## Gm10358, Glyceraldehyde-3-phosphate dehydrogenase, Mus musculus

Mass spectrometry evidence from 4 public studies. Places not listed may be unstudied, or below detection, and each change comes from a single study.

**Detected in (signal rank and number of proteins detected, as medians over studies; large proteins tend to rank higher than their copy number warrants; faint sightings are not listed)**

* kidney (Mus musculus with Mouse kidney parvovirus)  no. 6 of 2100 (1 study)
* thalamus  no. 2500 of 8800 (1 study)

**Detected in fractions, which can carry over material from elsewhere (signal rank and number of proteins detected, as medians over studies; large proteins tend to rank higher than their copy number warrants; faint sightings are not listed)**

* heart left ventricle, soluble fraction  no. 850 of 3800 (1 study)

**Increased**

* 4 weeks vs 1 week of age, in kidney of C57BL/6J mice: 1.6-fold (n=10)